# LANCL1 LanC like 1 in Chlorocebus sabaeus

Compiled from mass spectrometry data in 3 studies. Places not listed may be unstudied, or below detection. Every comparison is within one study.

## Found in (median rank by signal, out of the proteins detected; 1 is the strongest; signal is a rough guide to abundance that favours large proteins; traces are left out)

* COS-7 cells | #2600 of 7900 (1 study)
* Vero E6 cells (Chlorocebus sabaeus with Severe acute respiratory syndrome coronavirus 2) | #2900 of 5300 (2 studies, 2300 to 3400)
* Vero E6 cells | #3500 of 6100 (1 study)